Protein content of extracellular vesicles released by human HCT-116 colon cancer cells [1-313 of 626]

Extracellular vesicles were enriched from the culture medium of the human colorectal carcinoma line HCT-116, digested with trypsin and analysed by label-free mass spectrometry. These vesicles were studied for the DNA they carry and for how that DNA might prime anti-tumour immunity. The cells were the unmodified control for a comparison with cells lacking APAF1, the apoptosome scaffold that activates caspase-9.

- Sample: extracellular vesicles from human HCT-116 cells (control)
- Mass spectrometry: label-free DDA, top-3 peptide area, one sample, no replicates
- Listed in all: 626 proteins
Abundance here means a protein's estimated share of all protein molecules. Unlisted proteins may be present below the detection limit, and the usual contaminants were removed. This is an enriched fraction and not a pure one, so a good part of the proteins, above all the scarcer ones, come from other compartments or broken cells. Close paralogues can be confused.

gene	description	share (%)
H2AC4	Histone H2A type 1-B/E	6.2
H2AC20	Histone H2A type 2-C	6.2
H2BC12	Histone H2B type 1-K	5.2
H3C15	Histone H3.2	4.5
H3F3B	Histone H3.3	4.5
H3C1	Histone H3.1	4.5
H3-7	Histone H3-7	4.4
CSE1L	Exportin-2	3.6
H2AZ1	Histone H2A.Z	3.2
H2AC21	Histone H2A type 2-B	2.9
H4C1	Histone H4	2.5
VASN	Vasorin	2.4
ACTB	Actin, cytoplasmic 1	2
ACTA2	Actin, aortic smooth muscle	2
ACTG1	Actin, cytoplasmic 2	2
GSN	Gelsolin	1.2
POTEKP	Putative beta-actin-like protein 3	0.88
CD9	CD9 antigen	0.85
UBC	Polyubiquitin-C	0.83
MFGE8	Lactadherin	0.78
H2BC19P	Putative histone H2B type 2-D	0.72
SDCBP	Syntenin-1	0.65
EEF1A1	Elongation factor 1-alpha 1	0.62
EEF1A2	Elongation factor 1-alpha 2	0.58
THBS1	Thrombospondin-1	0.53
TUBA1A	Tubulin alpha-1A chain	0.52
LGALS3BP	Galectin-3-binding protein	0.5
AHCY	Adenosylhomocysteinase	0.5
TUBB	Tubulin beta chain	0.49
TUBB4B	Tubulin beta-4B chain	0.49
TUBA4A	Tubulin alpha-4A chain	0.49
FBLN1	Fibulin 1	0.47
TUBB4A	Tubulin beta-4A chain	0.47
TUBB3	Tubulin beta-3 chain	0.44
CD81	CD81 antigen	0.4
H1-4	Histone H1.4	0.39
H1-2	Histone H1.2	0.39
GAPDH	Glyceraldehyde-3-phosphate dehydrogenase	0.37
HSP90AA1	Heat shock protein HSP 90-alpha	0.37
HSP90AB1	Heat shock protein HSP 90-beta	0.37
ENO1	Alpha-enolase	0.36
PKM	Pyruvate kinase PKM	0.33
HSPA8	Heat shock cognate 71 kDa protein	0.33
HSPA1L	Heat shock 70 kDa protein 1-like	0.33
HSPA1A	Heat shock 70 kDa protein 1A/1B	0.27
COL6A1	Collagen alpha-1(VI) chain	0.27
HSP90AB4P	Putative heat shock protein HSP 90-beta 4	0.25
SFN	14-3-3 protein sigma	0.24
YWHAQ	14-3-3 protein theta	0.24
YWHAH	14-3-3 protein eta	0.24
YWHAG	14-3-3 protein gamma	0.24
PPIA	Peptidyl-prolyl cis-trans isomerase A	0.24
MAPRE2	Microtubule-associated protein RP/EB family member 2	0.24
YWHAZ	14-3-3 protein zeta/delta	0.23
HSPA5	Endoplasmic reticulum chaperone BiP	0.22
ANXA2	Annexin A2	0.22
TUBAL3	Tubulin alpha chain-like 3	0.22
FTH1	Ferritin heavy chain	0.22
YWHAE	14-3-3 protein epsilon	0.21
EZR	Ezrin	0.21
MSN	Moesin	0.21
RDX	Radixin	0.21
F10	Coagulation factor X	0.21
THBS3	Thrombospondin-3	0.21
COL18A1	Collagen alpha-1(XVIII) chain	0.19
CD151	CD151 antigen	0.19
PDCD6IP	Programmed cell death 6-interacting protein	0.18
GNB1	Guanine nucleotide-binding protein G(I)/G(S)/G(T) subunit beta-1	0.17
GNB2	Guanine nucleotide-binding protein G(I)/G(S)/G(T) subunit beta-2	0.17
EPCAM	Epithelial cell adhesion molecule	0.17
PGK1	Phosphoglycerate kinase 1	0.17
GNB4	Guanine nucleotide-binding protein subunit beta-4	0.16
PFN1	Profilin-1	0.16
RAN	GTP-binding nuclear protein Ran	0.16
CD63	CD63 antigen	0.16
BANF1	Barrier-to-autointegration factor	0.16
ITGB1	Integrin beta-1	0.16
SRI	Sorcin	0.16
HSPG2	Basement membrane-specific heparan sulfate proteoglycan core protein	0.15
TLN1	Talin-1	0.14
PTGFRN	Prostaglandin F2 receptor negative regulator	0.14
LDHB	L-lactate dehydrogenase B chain	0.13
EEF2	Elongation factor 2	0.13
GNAI2	Guanine nucleotide-binding protein G(i) subunit alpha-2	0.13
GNAI1	Guanine nucleotide-binding protein G(i) subunit alpha-1	0.13
GNAI3	Guanine nucleotide-binding protein G(i) subunit alpha-3	0.13
ALDH1L1	Cytosolic 10-formyltetrahydrofolate dehydrogenase	0.13
S100A6	Protein S100	0.12
WDR1	WD repeat-containing protein 1	0.12
ENO3	Beta-enolase	0.12
ACO1	Cytoplasmic aconitate hydratase	0.12
CDC42	Cell division control protein 42 homolog	0.11
CALM1	Calmodulin	0.11
TPI1	Triosephosphate isomerase	0.11
RAC1	Ras-related C3 botulinum toxin substrate 1	0.11
HSP90B1	Endoplasmin	0.11
PRDX1	Peroxiredoxin-1	0.11
BSG	Basigin	0.11
SLC3A2	4F2 cell-surface antigen heavy chain	0.1
GALK1	Galactokinase	0.1
ALDOA	Fructose-bisphosphate aldolase A	0.1
RPS8	Small ribosomal subunit protein eS8	0.1
AKR1A1	Aldo-keto reductase family 1 member A1	0.1
PGAM1	Phosphoglycerate mutase 1	0.099
ASS1	Argininosuccinate synthase	0.099
MVP	Major vault protein	0.096
GSTA1	Glutathione S-transferase A1	0.096
ARF1	ADP-ribosylation factor 1	0.095
GNG5	Guanine nucleotide-binding protein G(I)/G(S)/G(O) subunit gamma-5	0.093
AKR1B10	Aldo-keto reductase family 1 member B10	0.093
ITGA3	Integrin alpha-3	0.093
MACROH2A1	Core histone macro-H2A.1	0.091
MASP1	Mannan-binding lectin serine protease 1	0.091
EEF1G	Elongation factor 1-gamma	0.091
RHOG	Rho-related GTP-binding protein RhoG	0.091
ALDH9A1	4-trimethylaminobutyraldehyde dehydrogenase	0.089
SLC16A3	Monocarboxylate transporter 4	0.087
NME1-NME2	Nucleoside diphosphate kinase	0.086
NME1	Nucleoside diphosphate kinase A	0.086
CLTC	Clathrin heavy chain 1	0.086
CLIC1	Chloride intracellular channel protein 1	0.085
PKLR	Pyruvate kinase PKLR	0.085
B4GAT1	Beta-1,4-glucuronyltransferase 1	0.084
RAB10	Ras-related protein Rab-10	0.084
GBE1	1,4-alpha-glucan-branching enzyme	0.084
GSTP1	Glutathione S-transferase P	0.082
ILK	Scaffold protein ILK	0.082
PSAT1	Phosphoserine aminotransferase	0.079
RPL4	Large ribosomal subunit protein uL4	0.078
RAP1B	Ras-related protein Rap-1b	0.077
PYGL	Glycogen phosphorylase, liver form	0.075
GDI2	Rab GDP dissociation inhibitor beta	0.075
SERINC5	Serine incorporator 5	0.074
TSPAN4	Tetraspanin-4	0.073
PYGB	Glycogen phosphorylase, brain form	0.073
PTK7	Inactive tyrosine-protein kinase 7	0.072
CFL2	Cofilin-2	0.072
ATIC	Bifunctional purine biosynthesis protein ATIC	0.072
RHOA	Transforming protein RhoA	0.072
IGJ	Immunoglobulin J chain	0.071
ARRDC1	Arrestin domain-containing protein 1	0.069
GNAS	Guanine nucleotide-binding protein G(s) subunit alpha isoforms short	0.069
CORO1A	Coronin-1A	0.069
RAP1A	Ras-related protein Rap-1A	0.069
ANXA1	Annexin A1	0.068
RPS25	Small ribosomal subunit protein eS25	0.068
ATP1A1	Sodium/potassium-transporting ATPase subunit alpha-1	0.068
FLOT1	Flotillin-1	0.068
LDHA	L-lactate dehydrogenase A chain	0.068
FSCN1	Fascin	0.066
AGRN	Agrin	0.066
GPC1	Glypican-1	0.065
COLEC10	Collectin-10	0.064
TFRC	Transferrin receptor protein 1	0.063
DMBT1	Scavenger receptor cysteine-rich domain-containing protein DMBT1	0.063
MARCKSL1	MARCKS-related protein	0.062
TINAGL1	Tubulointerstitial nephritis antigen-like	0.061
ANXA5	Annexin A5	0.061
ADK	Adenosine kinase	0.061
EIF4A1	Eukaryotic initiation factor 4A-I	0.059
PTGES3	Prostaglandin E synthase 3	0.059
TSPAN6	Tetraspanin-6	0.058
RAB1A	Ras-related protein Rab-1A	0.058
RAB1B	Ras-related protein Rab-1B	0.058
MACROH2A2	Core histone macro-H2A.2	0.058
EIF4A2	Eukaryotic initiation factor 4A-II	0.058
ADAM10	Disintegrin and metalloproteinase domain-containing protein 10	0.057
FLNA	Filamin-A	0.055
GPI	Glucose-6-phosphate isomerase	0.055
MIF	Macrophage migration inhibitory factor	0.054
VPS28	Vacuolar protein sorting-associated protein 28 homolog	0.054
RAB8A	Ras-related protein Rab-8A	0.054
ADH5	Alcohol dehydrogenase class-3	0.053
CCT2	T-complex protein 1 subunit beta	0.053
CD59	CD59 glycoprotein	0.053
EXT1	Exostosin-1	0.052
UGP2	UTP--glucose-1-phosphate uridylyltransferase	0.052
CCT3	T-complex protein 1 subunit gamma	0.052
CD44	CD44 antigen	0.051
RAB35	Ras-related protein Rab-35	0.051
EHD3	EH domain-containing protein 3	0.051
PDCD6	Programmed cell death protein 6	0.051
COL6A2	Collagen alpha-2(VI) chain	0.051
FLOT2	Flotillin-2	0.051
ACLY	ATP-citrate synthase	0.051
GPX1	Glutathione peroxidase	0.05
HMGA1	High mobility group protein HMG-I/HMG-Y	0.05
UBA1	Ubiquitin-like modifier-activating enzyme 1	0.05
FASN	Fatty acid synthase	0.049
LIMS1	LIM and senescent cell antigen-like-containing domain protein 1	0.049
EIF4A3	Eukaryotic initiation factor 4A-III	0.048
SLC7A5	Large neutral amino acids transporter small subunit 1	0.048
PRDX2	Peroxiredoxin-2	0.048
RAB8B	Ras-related protein Rab-8B	0.047
SERPINH1	Serpin H1	0.047
CCT5	T-complex protein 1 subunit epsilon	0.047
RPSA	40S ribosomal protein SA	0.046
EHD1	EH domain-containing protein 1	0.045
F11R	Junctional adhesion molecule A	0.045
EML2	Echinoderm microtubule-associated protein-like 2	0.045
TSG101	Tumor susceptibility gene 101 protein	0.045
PGD	6-phosphogluconate dehydrogenase, decarboxylating	0.044
YES1	Tyrosine-protein kinase Yes	0.044
PHGDH	D-3-phosphoglycerate dehydrogenase	0.044
RPL5	Large ribosomal subunit protein uL18	0.044
TSPAN14	Tetraspanin-14	0.044
TOP1	DNA topoisomerase 1	0.044
RPL3	Large ribosomal subunit protein uL3	0.044
AKR1B1	Aldo-keto reductase family 1 member B1	0.044
HSPB1	Heat shock protein beta-1	0.043
HSPA13	Heat shock 70 kDa protein 13	0.043
CDCP1	CUB domain-containing protein 1	0.043
MTHFD1	C-1-tetrahydrofolate synthase, cytoplasmic	0.043
RPS6	Small ribosomal subunit protein eS6	0.043
EIF5A	Eukaryotic translation initiation factor 5A-1	0.042
AKAP12	A-kinase anchor protein 12	0.042
FLNB	Filamin-B	0.042
LOXL2	Lysyl oxidase homolog 2	0.04
RPS2	40S ribosomal protein S2	0.04
SLC2A1	Solute carrier family 2, facilitated glucose transporter member 1	0.04
MYL6	Myosin light polypeptide 6	0.039
LAMA2	Laminin subunit alpha-2	0.039
CCT6A	T-complex protein 1 subunit zeta	0.039
CALR	Calreticulin	0.039
LYN	Tyrosine-protein kinase Lyn	0.039
GSTM2	Glutathione S-transferase Mu 2	0.039
UGDH	UDP-glucose 6-dehydrogenase	0.038
TCP1	T-complex protein 1 subunit alpha	0.038
XRCC5	X-ray repair cross-complementing protein 5	0.038
ANXA11	Annexin A11	0.037
CCT4	T-complex protein 1 subunit delta	0.037
GJC1	Gap junction gamma-1 protein	0.037
RGN	Regucalcin	0.037
SLC1A5	Neutral amino acid transporter B(0)	0.037
PGM1	Phosphoglucomutase-1	0.036
DNAJA1	DnaJ homolog subfamily A member 1	0.036
PPP1CB	Serine/threonine-protein phosphatase PP1-beta catalytic subunit	0.036
PPP1CC	Serine/threonine-protein phosphatase	0.036
CCT7	T-complex protein 1 subunit eta	0.035
IST1	IST1 homolog	0.035
TXN	Thioredoxin	0.035
SPON2	Spondin-2	0.035
MST1	Hepatocyte growth factor-like protein	0.035
HS3ST1	Heparan sulfate glucosamine 3-O-sulfotransferase 1	0.034
MINK1	Misshapen-like kinase 1	0.034
IQGAP1	Ras GTPase-activating-like protein IQGAP1	0.034
FHL1	Four and a half LIM domains protein 1	0.034
H1-0	Histone H1.0	0.033
CD109	CD109 antigen	0.033
MAT1A	S-adenosylmethionine synthase isoform type-1	0.033
CCT8	T-complex protein 1 subunit theta	0.033
NMU	Neuromedin-U	0.032
CLU	Clusterin	0.032
RPS3A	40S ribosomal protein S3a	0.032
DYNC1H1	Cytoplasmic dynein 1 heavy chain 1	0.032
MAT2A	S-adenosylmethionine synthase isoform type-2	0.032
GSTM3	Glutathione S-transferase Mu 3	0.032
RAB7A	Ras-related protein Rab-7a	0.032
NID1	Nidogen-1	0.031
RPL15	Large ribosomal subunit protein eL15	0.031
FYN	Tyrosine-protein kinase Fyn	0.031
RPL7	60S ribosomal protein L7	0.031
ALDOC	Fructose-bisphosphate aldolase C	0.031
ITGB3	Integrin beta-3	0.031
RPL14	60S ribosomal protein L14	0.031
RPL6	Large ribosomal subunit protein eL6	0.031
PDIA3	Protein disulfide-isomerase A3	0.03
VCP	Transitional endoplasmic reticulum ATPase	0.03
RAB5C	Ras-related protein Rab-5C	0.03
XRCC6	X-ray repair complementing defective repair in Chinese hamster cells 6 (Ku autoantigen, 70kDa)	0.03
CHMP1B	Charged multivesicular body protein 1b	0.03
LGALS1	Galectin-1	0.03
HNRNPA1	Heterogeneous nuclear ribonucleoprotein A1	0.03
MYO1C	Unconventional myosin-Ic	0.03
MAP4K4	Mitogen-activated protein kinase kinase kinase kinase 4	0.03
PPP2R1A	Serine/threonine-protein phosphatase 2A 65 kDa regulatory subunit A alpha isoform	0.03
CKB	Creatine kinase B-type	0.029
TIMP3	Metalloproteinase inhibitor 3	0.029
FABP5	Fatty acid-binding protein 5	0.029
SCARB1	SCARB1 protein	0.029
SMPD1	Sphingomyelin phosphodiesterase	0.028
DSTN	Destrin	0.028
CPNE3	Copine-3	0.028
OLFML3	Olfactomedin-like protein 3	0.028
HNRNPK	Heterogeneous nuclear ribonucleoprotein K	0.028
SRC	Proto-oncogene tyrosine-protein kinase Src	0.028
EXT2	Exostosin-2	0.028
RPS16	40S ribosomal protein S16	0.028
CAV1	Caveolin	0.028
PCBP2	Poly(rC)-binding protein 2	0.028
MGAT1	Alpha-1,3-mannosyl-glycoprotein 2-beta-N-acetylglucosaminyltransferase	0.027
RPL7A	Large ribosomal subunit protein eL8	0.027
MPZL1	Myelin protein zero-like protein 1	0.027
RPS4X	Small ribosomal subunit protein eS4, X isoform	0.027
ANXA6	Annexin A6	0.027
PRKAR1A	cAMP-dependent protein kinase type I-alpha regulatory subunit	0.027
EPHA2	Ephrin type-A receptor 2	0.027
IMPDH2	Inosine-5'-monophosphate dehydrogenase 2	0.027
CNDP2	Cytosolic non-specific dipeptidase	0.026
CAT	Catalase	0.026
ABCE1	ATP-binding cassette sub-family E member 1	0.026
TSPAN5	Tetraspanin-5	0.026
CEP55	Centrosomal protein of 55 kDa	0.026
DCXR	L-xylulose reductase	0.026
RAB11A	Ras-related protein Rab-11A	0.026
PPA1	Inorganic pyrophosphatase	0.026
RAB14	Ras-related protein Rab-14	0.026
SLC38A2	Sodium-coupled neutral amino acid transporter 2	0.026
RPL18	60S ribosomal protein L18	0.025
PRDX6	Peroxiredoxin-6	0.025
S100A11	Protein S100-A11	0.025
ITGA2	Integrin alpha-2	0.025
GNG12	Guanine nucleotide-binding protein G(I)/G(S)/G(O) subunit gamma-12	0.025

Core histones rank among the most abundant proteins, consistent with chromatin carried with the vesicles. Classic vesicle markers, including the tetraspanins CD9 and CD81, syntenin-1 and lactadherin, are also present alongside actin, tubulins and HSP70/HSP90 chaperones, whereas TSPAN6 is much lower. Vesicle preparations enriched from conditioned medium can also contain secreted and non-vesicular material, such as thrombospondin-1 and fibulin-1. Values are relative shares of the total signal, not absolute amounts.